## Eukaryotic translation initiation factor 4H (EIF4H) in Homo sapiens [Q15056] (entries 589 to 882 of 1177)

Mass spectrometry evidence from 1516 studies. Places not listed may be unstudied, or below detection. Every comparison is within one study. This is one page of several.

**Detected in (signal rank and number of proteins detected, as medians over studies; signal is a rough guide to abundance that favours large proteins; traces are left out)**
- SK-MEL-28 cells | #1200 of 7000 (2 studies, 960 to 1400)
- left ventricle | #1000 of 5000 (5 studies, 530 to 1600)
- white matter | #640 of 2000 (6 studies, 320 to 1900)
- A549 cells (Homo sapiens with Simian adenovirus Y25 with Severe acute respiratory syndrome coronavirus 2) | #1200 of 6400 (1 study)
- breast lobules | #430 of 900 (1 study)
- gingival fibroblasts (Homo sapiens with Human alphaherpesvirus 1) | #1000 of 5200 (1 study)
- small airway | #740 of 2600 (1 study)
- skin | #720 of 2400 (12 studies, middle half 440 to 910)
- kidney tubular epithelial cells | #1400 of 9200 (1 study)
- middle temporal gyrus | #830 of 3200 (1 study)
- thyroid gland | #920 of 4000 (3 studies, 530 to 1100)
- infrarenal aorta | #710 of 2300 (1 study)
- ABC-1 cells | #850 of 3300 (1 study)
- maternal-fetal contact region | #510 of 1200 (1 study)
- Huh7 cells (Homo sapiens with Severe acute respiratory syndrome coronavirus 2) | #1100 of 5900 (2 studies, 1100 to 1200)
- foreskin fibroblasts | #810 of 3000 (3 studies, 800 to 920)
- right atrial appendage | #930 of 3900 (1 study)
- AML cells | #1100 of 5800 (4 studies, 320 to 1700)
- monocyte-derived macrophages | #980 of 4300 (9 studies, middle half 720 to 1200)
- brainstem organoids | #820 of 3000 (1 study)
- SCC-25 cells | #850 of 3300 (1 study)
- cortical organoids | #1000 of 4800 (5 studies, 490 to 1800)
- MRC-5 cells (Homo sapiens with Simian adenovirus Y25 with Severe acute respiratory syndrome coronavirus 2) | #1100 of 5900 (1 study)
- NCI-H660 cells | #1500 of 9500 (1 study)
- peripheral blood leukemia cells | #1100 of 5600 (3 studies, 1000 to 1300)
- AC16 cells (Homo sapiens with Severe acute respiratory syndrome coronavirus 2) | #1000 of 4400 (1 study)
- A673 cells | #1200 of 5900 (2 studies, 1000 to 1300)
- LNCaP-abl cells | #660 of 1900 (1 study)
- monocyte-derived dendritic cells | #700 of 2100 (1 study)
- UMRC-2 cells | #740 of 2400 (1 study)
- tumor-associated macrophages | #1000 of 4700 (2 studies, 720 to 1400)
- HCC1937 cells | #970 of 4100 (1 study)
- diffuse intrinsic pontine glioma cells | #880 of 3300 (1 study)
- skin tumor | #1200 of 6500 (1 study)
- midbrain organoids | #1000 of 4400 (2 studies, 660 to 1400)
- iPSC-derived neural stem cells (Homo sapiens with Zika virus) | #590 of 1500 (1 study)
- stem cell-derived cardiomyocyte aggregates | #960 of 4000 (1 study)
- CuFi-5 cells | #930 of 3700 (1 study)
- NCI-H838 cells | #860 of 3100 (1 study)
- C-33 A cells | #570 of 1400 (1 study)
- NCM460 cells | #570 of 1300 (1 study)
- liver spheroids | #950 of 3700 (2 studies, 850 to 1000)
- Calu-3 cells | #1300 of 7400 (2 studies, 430 to 2300)
- anterior lens capsule | #1200 of 5500 (1 study)
- cancer-associated fibroblasts | #1300 of 6700 (2 studies, 1200 to 1400)
- placental villi | #890 of 3200 (1 study)
- OMM2.3 cells | #900 of 3300 (1 study)
- C-28/I2 cells | #970 of 3800 (1 study)
- NUGC cells | #750 of 2200 (1 study)
- HepaRG cells | #740 of 2200 (3 studies, 620 to 1100)
- embryo | #550 of 1200 (1 study)
- MKL-1 cells (Homo sapiens with Merkel cell polyomavirus) | #990 of 3900 (1 study)
- cervical squamous cell carcinoma cells | #1300 of 6300 (1 study)
- QH cells | #950 of 3500 (1 study)
- skeletal muscle | #740 of 2100 (14 studies, middle half 630 to 990)
- honeycomb cyst airway | #950 of 3500 (1 study)
- HK-2 cells (Homo sapiens with Severe acute respiratory syndrome coronavirus 2) | #1100 of 4300 (1 study)
- myocardium | #850 of 2800 (1 study)
- UM-UC-3 cells | #1000 of 4100 (2 studies, 940 to 1100)
- OCI cells | #870 of 2900 (1 study)
- retina | #1000 of 4100 (2 studies, 950 to 1100)
- osteosarcoma cells | #1400 of 7100 (1 study)
- Huh7 cells (Homo sapiens with SARS coronavirus) | #1300 of 6500 (1 study)
- right atrium | #1200 of 5200 (2 studies, 1100 to 1200)
- epidermal keratinocytes | #880 of 2900 (3 studies, 170 to 1600)
- dorsal subventricular zone | #450 of 770 (1 study)
- 3D intestinal model | #540 of 1100 (1 study)
- visceral adipose tissue | #650 of 1600 (1 study)
- dermal microvascular endothelial cells | #1300 of 6700 (2 studies, 580 to 2100)
- hepatic stellate cells | #1300 of 6400 (1 study)
- iPSC-derived cortical neurons | #1200 of 5500 (2 studies, 410 to 2000)
- colon | #1100 of 4300 (8 studies, middle half 870 to 1400)
- lymphoblastoid cells | #990 of 3600 (2 studies, 650 to 1300)
- low-density neutrophils | #940 of 3200 (1 study)
- pancreatic tumor epithelium | #930 of 3200 (1 study)
- platelets | #980 of 3500 (5 studies, 460 to 2600)
- kidney tubulointerstitium | #1400 of 6800 (1 study)
- pancreatic tumor stroma | #730 of 1900 (1 study)
- OCI-Ly1 cells | #1500 of 7900 (1 study)
- meningioma | #780 of 2100 (1 study)
- placental villi (Homo sapiens with Zika virus) | #950 of 3200 (1 study)
- Huh7 cells (Homo sapiens with Poliovirus) | #710 of 1800 (1 study)
- uterine fluid | #830 of 2400 (1 study)
- endothelial cells | #1100 of 4300 (1 study)
- H292 cells | #700 of 1700 (1 study)
- epidermis of skin equivalent | #1000 of 3700 (1 study)
- left atrium | #1200 of 5300 (1 study)
- amniotic fluid cells | #890 of 2700 (1 study)
- pheochromocytoma cells | #1000 of 3600 (1 study)
- pancreatic β-like cell spheroids | #840 of 2400 (1 study)
- lymph node | #780 of 2000 (1 study)
- breast | #1100 of 3900 (4 studies, 650 to 1200)
- monocytes (Homo sapiens with Zika virus) | #930 of 2800 (1 study)
- HFFF-TERT fibroblasts | #1400 of 6900 (2 studies, 1300 to 1600)
- THP-1 cells (Homo sapiens with Semliki Forest virus) | #1200 of 4900 (1 study)
- hepatocytes | #1100 of 4100 (7 studies, 820 to 2200)
- HFFF-TERT fibroblasts (Homo sapiens with Vaccinia virus) | #1500 of 6900 (2 studies, 1300 to 1600)
- Huh7 cells (Homo sapiens with Zika virus) | #740 of 1800 (1 study)
- 3D intestinal model (Homo sapiens with Entamoeba histolytica) | #620 of 1200 (1 study)
- fibroblastic foci | #790 of 2000 (2 studies, 580 to 1000)
- tear fluid | #920 of 2700 (6 studies, 340 to 1200)
- blood platelets | #900 of 2600 (4 studies, 450 to 2300)
- soleus muscle | #1200 of 4700 (2 studies, 1200 to 1300)
- colon mucosa | #1100 of 3700 (4 studies, 650 to 1700)
- NCI-H1568 cells | #1500 of 7200 (1 study)
- skeletal muscle myotubes | #1100 of 3600 (1 study)
- iPSC-derived podocytes | #1000 of 3400 (1 study)
- cortical neurons | #830 of 2200 (1 study)
- induced neurons | #1400 of 5900 (5 studies, 1100 to 1800)
- lung alveoli | #740 of 1700 (1 study)
- sonicate fluid | #570 of 1000 (1 study)
- cardiac microtissue | #1000 of 3300 (1 study)
- neutrophils | #990 of 3000 (4 studies, 800 to 1400)
- tear fluid and conjunctival cells | #600 of 1100 (1 study)
- MCF7 and T47D cells | #1600 of 7400 (1 study)
- ileum | #1100 of 3500 (1 study)
- nasal secretions | #680 of 1400 (1 study)
- mature scar | #700 of 1400 (1 study)
- iPSC-derived astrocytes | #1500 of 6800 (4 studies, 350 to 3000)
- ascending colon | #880 of 2300 (1 study)
- HEK293T cells (Homo sapiens with Human immunodeficiency virus 2) | #530 of 820 (1 study)
- GP2d cells | #1500 of 6200 (1 study)
- mammary gland | #580 of 950 (1 study)
- DKFZ-BT66 cells | #1400 of 5700 (1 study)
- fibroblasts (Homo sapiens with human cytomegalovirus) | #1500 of 6600 (1 study)
- jejunal enterocytes | #1500 of 6200 (1 study)
- induced hepatocytes | #1400 of 5900 (1 study)
- OV81.2 cells | #1600 of 7200 (1 study)
- heart | #1100 of 3500 (4 studies, 680 to 1900)
- RH36 cells | #1300 of 4300 (1 study)
- SiHa cells | #730 of 1400 (1 study)
- olfactory mucosa | #1100 of 3300 (1 study)
- type 2 skeletal muscle fibers | #850 of 1900 (1 study)
- cancer cell lines | #1600 of 6900 (2 studies, 1300 to 1900)
- NUGC-4 cells | #940 of 2300 (1 study)
- paraganglioma | #1100 of 3500 (1 study)
- type 1 skeletal muscle fibers | #850 of 1900 (1 study)
- chorionic villi | #760 of 1500 (1 study)
- reticulocytes | #670 of 1200 (1 study)
- blood neutrophils | #1300 of 4000 (6 studies, 640 to 1400)
- epithelium overlying fibroblastic foci | #1000 of 2500 (1 study)
- hepatocyte spheroids | #1100 of 3200 (3 studies, 960 to 1300)
- naive pluripotent stem cells | #1300 of 4300 (1 study)
- kidney | #1100 of 3000 (7 studies, 260 to 1700)
- SGBS preadipocytes | #1000 of 2600 (1 study)
- iris | #1100 of 2800 (1 study)
- WaGa cells (Homo sapiens with Merkel cell polyomavirus) | #1300 of 4200 (1 study)
- BJ fibroblasts | #1000 of 2500 (1 study)
- amnion | #940 of 2100 (1 study)
- iPSC-derived microglia | #1400 of 4800 (4 studies, 360 to 1900)
- cerebellum | #1300 of 3700 (5 studies, 360 to 2200)
- HLE-B3 cells | #1400 of 4600 (1 study)
- RMG-1 cells | #1000 of 2500 (1 study)
- HaCaT cells (Homo sapiens with Human alphaherpesvirus 1) | #1600 of 5800 (1 study)
- SNU-C5 cells (Homo sapiens with Escherichia coli) | #2000 of 9100 (1 study)
- HSMM-C3 cells | #1300 of 4100 (1 study)
- endometrial organoids | #680 of 1100 (1 study)
- kidney cortex | #1200 of 3100 (3 studies, 150 to 1300)
- glioblastoma stem cells | #1200 of 3400 (1 study)
- tumor | #1700 of 6200 (1 study)
- saliva (microbial community with Homo sapiens) | #710 of 1100 (1 study)
- epiretinal membrane | #720 of 1200 (1 study)
- patient-derived tumoroids | #1700 of 6600 (1 study)
- MEL202 R625G-DEG cells | #1900 of 7900 (1 study)
- thyroid | #920 of 1900 (1 study)
- TIG-3 cells | #1700 of 6700 (1 study)
- SNU-C5 cells | #1900 of 8000 (1 study)
- KM12 cells | #1600 of 5500 (2 studies, 1500 to 1700)
- prefrontal cortex | #870 of 1600 (3 studies, 780 to 1200)
- skin-derived mast cells | #1400 of 4100 (1 study)
- HCA2 fibroblasts | #960 of 2000 (1 study)
- TEX cells | #1800 of 6800 (1 study)
- fibroblasts (Homo sapiens with Human betaherpesvirus 5) | #1800 of 6900 (1 study)
- retinal pigment epithelium | #1900 of 7100 (1 study)
- sputum | #1000 of 2200 (2 studies, 620 to 1500)
- giant cell tumor of bone cells | #1900 of 7000 (1 study)
- BPH1 cells | #880 of 1600 (1 study)
- ACH-3P cells | #1100 of 2600 (1 study)
- lymph node perfusate | #860 of 1500 (1 study)
- brainstem | #1400 of 4000 (1 study)
- ovarian clear cell carcinoma cells | #1800 of 6100 (1 study)
- alveoli | #840 of 1400 (1 study)
- MEG-01 cells | #1900 of 7300 (2 studies, 880 to 3000)
- Huh7 cells (Homo sapiens with Dengue virus) | #970 of 1800 (1 study)
- interventricular septum | #1700 of 5400 (1 study)
- UPMM3 cells | #1300 of 3200 (1 study)
- adrenal medulla | #1100 of 2400 (1 study)
- carotid atherosclerotic plaque | #1300 of 3000 (2 studies, 1000 to 1500)
- HFFF-TERT fibroblasts (Homo sapiens with Human betaherpesvirus 5) | #1900 of 7000 (2 studies, 1100 to 2700)
- pancreatic stellate cells | #1200 of 2600 (2 studies, 160 to 2200)
- CD4+CCR6+ T cells | #1700 of 5000 (1 study)
- colon submucosa/wall | #1300 of 3000 (1 study)
- Patu-T cells | #1300 of 2800 (1 study)
- NB1 cells | #2200 of 8300 (2 studies, 560 to 3900)
- lung microvascular endothelial cells | #1600 of 4600 (1 study)
- PeTa cells | #1500 of 3700 (1 study)
- HSC-6 cells | #1400 of 3200 (1 study)
- placenta | #980 of 1600 (1 study)
- olfactory bulb | #1400 of 3000 (2 studies, 890 to 1800)
- internal thoracic artery endothelial cells | #1400 of 3000 (1 study)
- valve interstitial cells | #2100 of 7600 (1 study)
- ocular surface | #990 of 1600 (1 study)
- tubulointerstitium | #890 of 1300 (1 study)
- semen | #1000 of 1800 (1 study)
- liver | #1700 of 4700 (19 studies, middle half 1100 to 2100)
- left atrial appendage | #1200 of 2200 (1 study)
- proximal tubular epithelial cells | #2000 of 6400 (1 study)
- SUIT-2.028 cells | #1000 of 1700 (1 study)
- iPSC-derived cardiac cells | #2100 of 6800 (1 study)
- urinary bladder | #1000 of 1600 (1 study)
- NALM-6 cells | #2300 of 8100 (1 study)
- skull | #1800 of 5100 (1 study)
- urothelial tumor cells | #1600 of 3700 (1 study)
- C3A cells | #1500 of 3400 (1 study)
- iPSC-derived retinal pigment epithelium | #2300 of 7600 (1 study)
- macrophages | #1600 of 3600 (2 studies, 1300 to 1900)
- NCI-H292 cells | #1200 of 2000 (1 study)
- glioma stem cells | #2500 of 8500 (2 studies, 810 to 4100)
- muscle-tendon tissue | #1500 of 3000 (1 study)
- NCI-H929 cells | #2500 of 8500 (1 study)
- 2-cell embryo | #2100 of 6100 (1 study)
- JJN-3 cells | #2500 of 8400 (1 study)
- Huh7 cells (Homo sapiens with MERS coronavirus) | #2300 of 6900 (1 study)
- urothelial tumoroids | #1700 of 3800 (1 study)
- HFFF-TERT fibroblasts (Homo sapiens with human cytomegalovirus) | #2100 of 5800 (1 study)
- iPSC-derived neural cells | #2600 of 8300 (1 study)
- UPMM2 cells | #1600 of 3000 (1 study)
- LS1034 cells | #2500 of 7900 (1 study)
- testis | #1800 of 3900 (2 studies, 650 to 2900)
- ReN-derived astrocytes | #1400 of 2300 (1 study)
- adipocytes | #1800 of 3700 (2 studies, 1700 to 1900)
- CD8+ T cell clones | #1600 of 2800 (1 study)
- low-grade serous ovarian cancer cells | #1700 of 3400 (1 study)
- meninges | #1500 of 2400 (1 study)
- pelvis | #2200 of 5400 (1 study)
- craniopharyngioma | #2200 of 5300 (1 study)
- MDA-MB-435 cells | #1400 of 2000 (1 study)
- bile duct | #2100 of 4600 (1 study)
- SW1710 cells | #1700 of 2500 (1 study)
- germinal vesicle oocytes | #2600 of 6000 (1 study)
- UPMD2 cells | #1900 of 3200 (1 study)
- colorectal cancer organoids | #2700 of 6200 (3 studies, 1300 to 3100)
- cultured adipocytes | #2600 of 6000 (1 study)
- MDA-MB-231-LM2 cells | #2600 of 5600 (1 study)
- nasal mucosa | #2200 of 4000 (1 study)
- sperm | #2500 of 5000 (4 studies, 460 to 4500)
- placenta barrier model | #3000 of 7000 (1 study)
- iPSC-derived neuronal cells | #3100 of 7600 (1 study)
- Purkinje cells | #2100 of 3400 (1 study)
- skin mast cells | #2000 of 2900 (1 study)
- mesangial cells | #3100 of 6800 (1 study)
- HCCLM3 cells | #2900 of 5800 (1 study)
- MCF7-TR cells | #2200 of 3100 (1 study)
- 3D bone model | #2300 of 3300 (1 study)
- iPSC-derived cardioids | #2700 of 4600 (1 study)
- pleura | #3000 of 5500 (1 study)
- thoracic aorta | #3300 of 6800 (1 study)
- N/TERT-1 keratinocytes | #3700 of 6900 (1 study)
- OV231 cells | #3800 of 7200 (1 study)
- synovial membrane | #3800 of 7000 (1 study)
- K029A cells | #3800 of 6600 (1 study)
- cultured breast cell line | #3900 of 6900 (1 study)
- PEO1 cells | #3900 of 6300 (1 study)
- vertebra bone marrow | #3600 of 5400 (1 study)
- THP-1 macrophages (Homo sapiens with Vaccinia virus) | #4500 of 7200 (1 study)
- LM2 cells | #4900 of 7400 (1 study)

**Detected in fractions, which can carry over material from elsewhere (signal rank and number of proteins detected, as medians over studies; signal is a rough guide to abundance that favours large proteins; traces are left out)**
- HD-MB03 cells, nucleus | #88 of 2200 (1 study)
- liver, RIPA-soluble fraction | #130 of 2200 (1 study)
- endothelial cell-pericyte junctions, cell-cell junctions | #68 of 630 (1 study)
- SU-DHL-5 cells, chromatin | #160 of 3400 (1 study)
- K562 cells, NP-40-soluble fraction | #210 of 5400 (1 study)
- BEAS-2B cells, nucleus | #220 of 3600 (1 study)
- HEK293F cells, cytoplasm | #280 of 5700 (1 study)
- MDA-MB-231 cells, membranes | #260 of 4300 (1 study)
- IMR-90 cells, insoluble fraction | #340 of 7300 (1 study)
- MDA-MB-231 cells, cytosol | #280 of 4200 (1 study)
- MCF-7 cells, culture medium | #110 of 580 (1 study)
- frontal cortex, sarkosyl-insoluble fraction | #210 of 2100 (1 study)
- BLaER1 cells, chromatin | #330 of 4800 (1 study)
- foreskin fibroblasts, cytoplasm | #360 of 5900 (1 study)
- IMR-90 cells, soluble fraction | #400 of 7100 (1 study)
- HEK293 cells, nucleoplasm | #300 of 3700 (2 studies, 230 to 380)
- MIA PaCa-2 cells, soluble fraction | #230 of 2000 (1 study)
- KG-1a cells, SMA-resistant membranes | #280 of 2700 (1 study)
- brain microvascular endothelial cells, culture medium | #260 of 1700 (1 study)
- HEK293F cells, sucrose cushion pellet | #280 of 2000 (1 study)
- naive pluripotent stem cells, chromatin | #500 of 5600 (1 study)
- MDA-MB-231 cells, nucleus | #460 of 4600 (1 study)
- aorta, heparin cation exchange peak | #300 of 1900 (1 study)
- H522 cells, culture medium | #260 of 1300 (1 study)
- U2OS cells, nucleus | #410 of 3100 (1 study)
- umbilical vein endothelial cells, mitochondria (Homo sapiens with Acinetobacter baumannii) | #380 of 2600 (1 study)
- SiHa cells, cytoplasm | #350 of 2200 (1 study)
- HEK293F cells, cytosol | #410 of 2900 (1 study)